Title: Uncharacterized protein, isoform I (Dmel\CG8086) in Drosophila melanogaster

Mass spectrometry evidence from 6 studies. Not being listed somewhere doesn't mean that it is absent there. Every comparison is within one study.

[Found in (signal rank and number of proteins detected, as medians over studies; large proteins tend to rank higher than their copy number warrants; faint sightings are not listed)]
• whole body  #1300 of 4300 (2 studies, 190 to 2400)
• head  #1600 of 5300 (3 studies, 620 to 2200)
• larva  #1900 of 5100 (2 studies, 1600 to 2300)
• prepupa  #2400 of 6900 (1 study)

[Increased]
• POLγ exonuclease-deficient mtDNA mutator vs tamas wild-type control, in whole third instar Drosophila melanogaster larvae: 1.8x (n=4)